## Uncharacterized protein (HSPA12B), Sus scrofa

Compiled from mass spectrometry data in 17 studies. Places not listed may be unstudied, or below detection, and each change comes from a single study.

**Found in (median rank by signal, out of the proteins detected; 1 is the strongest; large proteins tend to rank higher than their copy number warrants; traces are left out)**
* lung | #510 of 4600 (1 study)
* airway leukocytes | #610 of 2400 (1 study)
* caudate nucleus | #880 of 5100 (1 study)
* lung lower lobe | #700 of 3200 (1 study)
* lung upper lobe | #700 of 2900 (1 study)
* cerebral cortex | #890 of 4600 (1 study)
* glomerulus | #530 of 1400 (1 study)
* lung | #950 of 4200 (2 studies, 930 to 970)
* small intestine submucosa | #540 of 1300 (1 study)
* left ventricle | #1300 of 5000 (1 study)
* right ventricle | #1300 of 5000 (1 study)
* left atrium | #1400 of 5200 (1 study)
* right atrium | #1400 of 5200 (1 study)
* kidney | #1200 of 3300 (1 study)
* heart | #1000 of 2400 (1 study)
* endometrium | #1600 of 5100 (1 study)
* longissimus dorsi muscle | #1700 of 5100 (1 study)
* heart left ventricle | #1400 of 3500 (1 study)
* breast | #1200 of 2200 (1 study)
* pancreas | #2100 of 6500 (2 studies, 1800 to 2400)
* liver | #3800 of 5600 (1 study)

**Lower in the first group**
* 6 months vs 0 months old, large-body Lijiang pigs, in longissimus dorsi muscle of large-body Lijiang pigs: 2.4× (n=3)
* 6 months vs 0 months old, small-body Lijiang pigs, in longissimus dorsi muscle of small-body Lijiang pigs: 1.9× (n=3)